# (thale cress) hypothetical protein (At3g47610) in Arabidopsis thaliana [AT3G47610]

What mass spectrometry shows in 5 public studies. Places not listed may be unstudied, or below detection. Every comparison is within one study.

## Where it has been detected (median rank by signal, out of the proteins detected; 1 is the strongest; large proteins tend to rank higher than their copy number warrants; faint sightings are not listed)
• seedling: no. 4000 of 6100 (3 studies, 2800 to 4300)

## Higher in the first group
• 150 mM NaCl for 2 days vs untreated, in Col-0 — seedlings of Arabidopsis thaliana Col-0 — 2.5× (n=3)

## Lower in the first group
• nitrogen starvation vs control with nitrogen — Arabidopsis thaliana Col-0 plants — quantified only in control (n=4)
• nitrogen starvation vs control with nitrogen, in atg5 knockout — Arabidopsis thaliana plants — quantified only in atg5 control (n=4)